# Peptidyl-prolyl cis-trans isomerase (PF3D7_1423200), Plasmodium falciparum

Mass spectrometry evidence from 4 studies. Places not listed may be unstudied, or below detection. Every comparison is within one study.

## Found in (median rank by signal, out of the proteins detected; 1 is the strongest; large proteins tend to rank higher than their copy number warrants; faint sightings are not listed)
  cultured cells (Plasmodium falciparum with Homo sapiens) — rank 1600 of 2500 (1 study)
  gametocytes — rank 2400 of 4300 (1 study)
  cultured cells — rank 2300 of 3800 (2 studies, 2100 to 2500)
  asexual blood stage (Plasmodium falciparum with Homo sapiens) — rank 2900 of 5900 (1 study)